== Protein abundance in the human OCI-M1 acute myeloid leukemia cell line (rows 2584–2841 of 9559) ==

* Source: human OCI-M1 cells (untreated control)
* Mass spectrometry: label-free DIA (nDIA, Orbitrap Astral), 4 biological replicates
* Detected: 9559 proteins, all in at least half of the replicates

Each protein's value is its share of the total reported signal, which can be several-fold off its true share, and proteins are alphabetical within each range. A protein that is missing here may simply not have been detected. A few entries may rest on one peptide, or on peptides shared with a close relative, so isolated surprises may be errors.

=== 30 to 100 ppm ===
AACS (Acetoacetyl-CoA synthetase); ABCC3 (ATP-binding cassette sub-family C member 3); ABT1 (Activator of basal transcription 1); ACTR1B (Beta-centractin); ADAM10 (Disintegrin and metalloproteinase domain-containing protein 10); AGL (Glycogen debranching enzyme); AKAP9 (A-kinase anchor protein 9); ALDH16A1 (Aldehyde dehydrogenase family 16 member A1); ALDH1A1 (Aldehyde dehydrogenase 1A1); ALDH4A1 (Delta-1-pyrroline-5-carboxylate dehydrogenase, mitochondrial); AP3B2 (AP-3 complex subunit beta-2); APOBEC3F (DNA dC->dU-editing enzyme APOBEC-3F); ARF5 (ADP-ribosylation factor 5).
ARFGAP1 (ADP-ribosylation factor GTPase-activating protein 1); ARL2 (ADP-ribosylation factor-like protein 2); ATG7 (Ubiquitin-like modifier-activating enzyme ATG7); ATP6V1F (V-type proton ATPase subunit F); ATPAF1 (ATP synthase mitochondrial F1 complex assembly factor 1); AUH (Methylglutaconyl-CoA hydratase, mitochondrial); BCKDK (Branched-chain alpha-ketoacid dehydrogenase kinase); BICD1 (Protein bicaudal D homolog 1); C11orf54 (Ester hydrolase C11orf54); CAP2 (Adenylyl cyclase-associated protein 2); CAPG (Macrophage-capping protein); CARS2 (Probable cysteine--tRNA ligase, mitochondrial); CAST (Calpastatin).
CC2D1A (Coiled-coil and C2 domain-containing protein 1A); CCDC134 (Coiled-coil domain-containing protein 134); CCDC43 (Coiled-coil domain-containing protein 43); CD53 (Leukocyte surface antigen CD53); CDC16 (Cell division cycle protein 16 homolog); CDC23 (Cell division cycle protein 23 homolog); CDIPT (CDP-diacylglycerol--inositol 3-phosphatidyltransferase); CDK5RAP3 (CDK5 regulatory subunit-associated protein 3); CEPT1 (Choline/ethanolaminephosphotransferase 1); CGGBP1 (CGG triplet repeat-binding protein 1); CHD1L (Chromodomain-helicase-DNA-binding protein 1-like); CHLSN (Protein cholesin); CIAO2B (Cytosolic iron-sulfur assembly component 2B).
CLIC2 (Chloride intracellular channel protein 2); CNOT10 (CCR4-NOT transcription complex subunit 10); CNOT3 (CCR4-NOT transcription complex subunit 3); CNOT7 (CCR4-NOT transcription complex subunit 7); CPS1 (Carbamoyl-phosphate synthase [ammonia], mitochondrial); CPSF4 (Cleavage and polyadenylation specificity factor subunit 4); CRYZL1 (Quinone oxidoreductase-like protein 1); CTSA (Lysosomal protective protein); CWC27 (Spliceosome-associated protein CWC27 homolog); DIP2B (Disco-interacting protein 2 homolog B); DNTTIP2 (Deoxynucleotidyltransferase terminal-interacting protein 2); DOCK2 (Dedicator of cytokinesis protein 2); DPM3 (Dolichol-phosphate mannosyltransferase subunit 3).
DYNLL2 (Dynein light chain 2, cytoplasmic); EIF2B2 (Translation initiation factor eIF2B subunit beta); ELP2 (Elongator complex protein 2); EML3 (Echinoderm microtubule-associated protein-like 3); FAM184B (Protein FAM184B); FAM210A (Protein FAM210A); FOXRED1 (FAD-dependent oxidoreductase domain-containing protein 1); FTSJ1 (tRNA (cytidine(32)/guanosine(34)-2'-O)-methyltransferase); GABPA (GA-binding protein alpha chain); GALNT7 (N-acetylgalactosaminyltransferase 7); GHITM (Growth hormone-inducible transmembrane protein); GLA (Alpha-galactosidase A); GMPPB (Mannose-1-phosphate guanylyltransferase catalytic subunit beta).
GMPR2 (GMP reductase 2); GNE (Bifunctional UDP-N-acetylglucosamine 2-epimerase/N-acetylmannosamine kinase); GOPC (Golgi-associated PDZ and coiled-coil motif-containing protein); GPAA1 (GPI-anchor transamidase component GPAA1); GTF3C3 (General transcription factor 3C polypeptide 3); GTF3C4 (General transcription factor 3C polypeptide 4); GTPBP1 (GTP-binding protein 1); HECTD4 (Probable E3 ubiquitin-protein ligase HECTD4); HPF1 (Histone PARylation factor 1); IGBP1 (Immunoglobulin-binding protein 1); ILK (Scaffold protein ILK); IRGQ (Immunity-related GTPase family Q protein); ISOC2 (Isochorismatase domain-containing protein 2).
ITPR3 (Inositol 1,4,5-trisphosphate-gated calcium channel ITPR3); JMJD6 (Bifunctional arginine demethylase and lysyl-hydroxylase JMJD6); KLC1 (Kinesin light chain 1); L2HGDH (L-2-hydroxyglutarate dehydrogenase, mitochondrial); LAMTOR2 (Ragulator complex protein LAMTOR2); LIG3 (DNA ligase 3); LIMS1 (LIM and senescent cell antigen-like-containing domain protein 1); LPCAT3 (Lysophospholipid acyltransferase 5); LRPAP1 (Alpha-2-macroglobulin receptor-associated protein); LRRC57 (Leucine-rich repeat-containing protein 57); LRRFIP1 (Leucine-rich repeat flightless-interacting protein 1); LSM14B (Protein LSM14 homolog B); LTV1 (Protein LTV1 homolog).
LYPLA2 (Acyl-protein thioesterase 2); MACF1 (Microtubule-actin cross-linking factor 1, isoforms 1/2/3/4/5); MAGED2 (Melanoma-associated antigen D2); MAP2K2 (Dual specificity mitogen-activated protein kinase kinase 2); MAP2K3 (Dual specificity mitogen-activated protein kinase kinase 3); MDC1 (Mediator of DNA damage checkpoint protein 1); MECP2 (Methyl-CpG-binding protein 2); MFN2 (Mitofusin-2); MGST2 (Microsomal glutathione S-transferase 2); MGST3 (Glutathione S-transferase 3, mitochondrial); MKKS (Alternative protein MKKS); MLF2 (Myeloid leukemia factor 2); MLLT11 (Protein AF1q).
MORF4L2 (Mortality factor 4-like protein 2); MPC2 (Mitochondrial pyruvate carrier 2); MPHOSPH10 (U3 small nucleolar ribonucleoprotein protein MPP10); MRPL16 (Large ribosomal subunit protein uL16m); MRPL17 (Large ribosomal subunit protein bL17m); MRPL43 (Large ribosomal subunit protein mL43); MRPL53 (Large ribosomal subunit protein mL53); MRPS15 (Small ribosomal subunit protein uS15m); MRPS18B (Small ribosomal subunit protein mS40); MRPS35 (Small ribosomal subunit protein mS35); MTA3 (Metastasis-associated protein MTA3); MTX1 (Metaxin-1); MVB12A (Multivesicular body subunit 12A).
NAA25 (N-alpha-acetyltransferase 25, NatB auxiliary subunit); NAA40 (N-alpha-acetyltransferase 40); NADK2 (NAD kinase 2, mitochondrial); NADSYN1 (Glutamine-dependent NAD(+) synthetase); NCF1 (Neutrophil cytosol factor 1); NCF2 (Neutrophil cytosol factor 2); NDC1 (Nucleoporin NDC1); NDUFB1 (NADH dehydrogenase [ubiquinone] 1 beta subcomplex subunit 1); NDUFB2 (NADH dehydrogenase [ubiquinone] 1 beta subcomplex subunit 2, mitochondrial); NDUFS5 (NADH dehydrogenase [ubiquinone] iron-sulfur protein 5); NEMF (Ribosome quality control complex subunit NEMF); NENF (Neudesin); NFKB1 (Nuclear factor NF-kappa-B p105 subunit).
NIF3L1 (NIF3-like protein 1); NLE1 (Notchless protein homolog 1); NOL6 (Nucleolar protein 6); NOP10 (H/ACA ribonucleoprotein complex subunit 3); NOP53 (Ribosome biogenesis protein NOP53); NPTN (Neuroplastin); NT5DC2 (5'-nucleotidase domain-containing protein 2); NUCB2 (Nucleobindin-2); NUDT19 (Acyl-coenzyme A diphosphatase NUDT19); NUDT2 (Bis(5'-nucleosyl)-tetraphosphatase [asymmetrical]); OAS3 (2'-5'-oligoadenylate synthase 3); OGFR (Opioid growth factor receptor); ORC4 (Origin recognition complex subunit 4).
OSBPL10 (Oxysterol-binding protein-related protein 10); OXA1L (Mitochondrial inner membrane protein OXA1L); PALM2AKAP2 (PALM2-AKAP2 fusion protein); PALS2 (Protein PALS2); PAPOLA (Poly(A) polymerase alpha); PARN (Poly(A)-specific ribonuclease PARN); PCBD1 (Pterin-4-alpha-carbinolamine dehydratase); PCYT2 (Ethanolamine-phosphate cytidylyltransferase); PDCD2L (Programmed cell death protein 2-like); PDHX (Pyruvate dehydrogenase protein X component, mitochondrial); PDPR (Pyruvate dehydrogenase phosphatase regulatory subunit, mitochondrial); PELO (Protein pelota homolog); PFKFB2 (6-phosphofructo-2-kinase/fructose-2,6-bisphosphatase 2).
PGM1 (Phosphoglucomutase-1); PGM3 (Phosphoacetylglucosamine mutase); PHF23 (PHD finger protein 23); PHF6 (PHD finger protein 6); PI4K2A (Phosphatidylinositol 4-kinase type 2-alpha); PIGT (GPI-anchor transamidase component PIGT); PLXNA1 (Plexin-A1); POGZ (Pogo transposable element with ZNF domain); POLR1A (DNA-directed RNA polymerase I subunit RPA1); POLR1E (DNA-directed RNA polymerase I subunit RPA49); POLR3E (DNA-directed RNA polymerase III subunit RPC5); PPCS (Phosphopantothenate--cysteine ligase); PPIL4 (Peptidyl-prolyl cis-trans isomerase-like 4).
PPP2R5D (Serine/threonine-protein phosphatase 2A 56 kDa regulatory subunit delta isoform); PPP2R5E (Serine/threonine-protein phosphatase 2A 56 kDa regulatory subunit epsilon isoform); PSME4 (Proteasome activator complex subunit 4); PUM1 (Pumilio homolog 1); PYCR3 (Pyrroline-5-carboxylate reductase 3); QNG1 (Queuosine 5'-phosphate N-glycosylase/hydrolase); RABGGTA (Geranylgeranyl transferase type-2 subunit alpha); RANBP17 (Ran-binding protein 17); RAP2A (Ras-related protein Rap-2a); RBM12B (RNA-binding protein 12B); RBM34 (RNA-binding protein 34); RBX1 (E3 ubiquitin-protein ligase RBX1); RCOR3 (REST corepressor 3).
RFC1 (Replication factor C subunit 1); RFX1 (MHC class II regulatory factor RFX1); RIF1 (Telomere-associated protein RIF1); RIOX2 (Ribosomal oxygenase 2); RNF20 (E3 ubiquitin-protein ligase BRE1A); RNF40 (E3 ubiquitin-protein ligase BRE1B); ROCK2 (Rho-associated protein kinase 2); RPF1 (Ribosome production factor 1); RPIA (Ribose-5-phosphate isomerase); RTF1 (RNA polymerase-associated protein RTF1 homolog); SAAL1 (Protein SAAL1); SAMD9 (Sterile alpha motif domain-containing protein 9); SART1 (U4/U6.U5 tri-snRNP-associated protein 1).
SBNO2 (Protein strawberry notch homolog 2); SCO1 (Protein SCO1 homolog, mitochondrial); SCYL1 (N-terminal kinase-like protein); SCYL2 (SCY1-like protein 2); SEC16A (Protein transport protein Sec16A); SF3B5 (Splicing factor 3B subunit 5); SH3BGRL2 (SH3 domain-binding glutamic acid-rich-like protein 2); SIGMAR1 (Sigma non-opioid intracellular receptor 1); SKIC2 (Superkiller complex protein 2); SLC25A19 (Mitochondrial thiamine pyrophosphate carrier); SLC30A7 (Zinc transporter 7); SLFN11 (Schlafen family member 11); SMAP (Small acidic protein).
SMARCD2 (SWI/SNF-related matrix-associated actin-dependent regulator of chromatin subfamily D member 2); SNX12 (Sorting nexin-12); SNX17 (Sorting nexin-17); SNX2 (Sorting nexin-2); SOAT1 (Sterol O-acyltransferase 1); SPAG9 (C-Jun-amino-terminal kinase-interacting protein 4); SPR (Sepiapterin reductase); SPTLC1 (Serine palmitoyltransferase 1); STIM1 (Stromal interaction molecule 1); STK3 (Serine/threonine-protein kinase 3); STXBP2 (Syntaxin-binding protein 2); STXBP5 (Syntaxin-binding protein 5); TACO1 (Translational activator of cytochrome c oxidase 1).
TAX1BP3 (Tax1-binding protein 3); TBC1D23 (TBC1 domain family member 23); TBK1 (Serine/threonine-protein kinase TBK1); TFB1M (Dimethyladenosine transferase 1, mitochondrial); TGS1 (Trimethylguanosine synthase); THOC1 (THO complex subunit 1); TIMM23 (Mitochondrial import inner membrane translocase subunit Tim23); TLE3 (Transducin-like enhancer protein 3); TMED7 (Transmembrane emp24 domain-containing protein 7); TMEM214 (Transmembrane protein 214); TMEM263 (Transmembrane protein 263); TP53BP1 (TP53-binding protein 1); TRMT6 (tRNA (adenine(58)-N(1))-methyltransferase non-catalytic subunit TRM6).
TSEN34 (tRNA-splicing endonuclease subunit Sen34); TXN2 (Thioredoxin, mitochondrial); TXNL4A (Thioredoxin-like protein 4A); UBE2G1 (Ubiquitin-conjugating enzyme E2 G1); UBE2L6 (Ubiquitin/ISG15-conjugating enzyme E2 L6); UBFD1 (Ubiquitin domain-containing protein UBFD1); UBL4A (Ubiquitin-like protein 4A); URB1 (Nucleolar pre-ribosomal-associated protein 1); USP4 (Ubiquitin carboxyl-terminal hydrolase 4); USP9X (Ubiquitin carboxyl-terminal hydrolase 9X); UTP11 (Probable U3 small nucleolar RNA-associated protein 11); UTP25 (U3 small nucleolar RNA-associated protein 25 homolog); UTS2 (Urotensin-2).
VAC14 (Protein VAC14 homolog); VPS18 (Vacuolar protein sorting-associated protein 18 homolog); WASF2 (Actin-binding protein WASF2); WASH3P/WASH2P (Putative WAS protein family homolog 3); WDR4 (tRNA (guanine-N(7)-)-methyltransferase non-catalytic subunit WDR4); WNK1 (Serine/threonine-protein kinase WNK1); ZCCHC8 (Zinc finger CCHC domain-containing protein 8); ZFR (Zinc finger RNA-binding protein); ZMYND8 (MYND-type zinc finger-containing chromatin reader ZMYND8); ZNF638 (Zinc finger protein 638); ZPR1 (Zinc finger protein ZPR1).